== Rho GTPase activating protein 1 (ARHGAP1) in Sus scrofa ==

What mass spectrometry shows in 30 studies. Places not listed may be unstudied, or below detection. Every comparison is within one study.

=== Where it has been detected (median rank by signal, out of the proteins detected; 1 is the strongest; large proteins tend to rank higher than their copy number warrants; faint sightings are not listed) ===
- pituitary gland: #440 of 6400 (1 study)
- endometrium: #420 of 5100 (1 study)
- stomach fundus: #350 of 2400 (1 study)
- kidney: #450 of 3300 (1 study)
- lung: #530 of 4600 (1 study)
- lung lower lobe: #540 of 3200 (1 study)
- lung upper lobe: #520 of 2900 (1 study)
- proximal colon: #580 of 3500 (1 study)
- artery: #480 of 2100 (1 study)
- cerebral cortex: #740 of 4600 (1 study)
- right atrium: #790 of 5200 (1 study)
- caudate nucleus: #790 of 5100 (1 study)
- stomach pylorus: #610 of 3000 (1 study)
- distal colon: #640 of 3200 (1 study)
- lung: #750 of 4200 (2 studies, 640 to 860)
- left atrium: #880 of 5200 (1 study)
- airway leukocytes: #600 of 2400 (1 study)
- small intestine submucosa: #450 of 1300 (1 study)
- jejunum (Sus scrofa domesticus with Porcine epidemic diarrhea virus): #460 of 1300 (1 study)
- jejunum: #520 of 1300 (1 study)
- pancreatic ductal organoids: #1300 of 8300 (1 study)
- ileum: #850 of 3300 (1 study)
- liver: #970 of 3700 (2 studies, 700 to 1200)
- breast: #780 of 2200 (1 study)
- oocytes: #700 of 1700 (1 study)
- granulosa cells: #1000 of 3700 (2 studies, 530 to 1600)
- jejunum: #1000 of 3500 (1 study)
- right ventricle: #1300 of 5000 (1 study)
- duodenum: #1100 of 3500 (1 study)
- cecum: #1100 of 3500 (1 study)
- peripheral blood mononuclear cells: #1000 of 2800 (1 study)
- left ventricle: #1300 of 5000 (1 study)
- pancreas: #1500 of 6500 (2 studies, 1200 to 1900)
- anterior pituitary cells: #1600 of 6400 (1 study)
- IPEC-J2 cells: #910 of 2000 (1 study)
- IPEC-J2 cells (Sus scrofa with Salmonella enterica): #1000 of 2100 (1 study)
- longissimus dorsi muscle: #1700 of 5100 (1 study)
- heart left ventricle: #1500 of 3500 (1 study)
- vocal fold: #1000 of 1600 (1 study)
- heart: #1400 of 2400 (1 study)
- skeletal muscle: #1700 of 3000 (1 study)

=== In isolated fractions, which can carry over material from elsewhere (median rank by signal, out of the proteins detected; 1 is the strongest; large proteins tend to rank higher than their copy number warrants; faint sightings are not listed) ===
- kidney, cytosol: #330 of 1600 (1 study)
- gastric parietal cells, tubulovesicles: #500 of 2400 (1 study)
- gastric parietal cells, stimulation-associated vesicles: #530 of 2400 (1 study)

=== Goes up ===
- Duchenne muscular dystrophy model (DMD exon 52 deletion) vs wild type [skeletal muscle (tibialis cranialis) of 3.5-month-old pigs]: 2-fold (n=3)

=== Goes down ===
- 6 months vs 0 months old, large-body Lijiang pigs [longissimus dorsi muscle of large-body Lijiang pigs]: 1.8-fold (n=3)
- 6 months vs 0 months old, small-body Lijiang pigs [longissimus dorsi muscle of small-body Lijiang pigs]: 1.5-fold (n=3)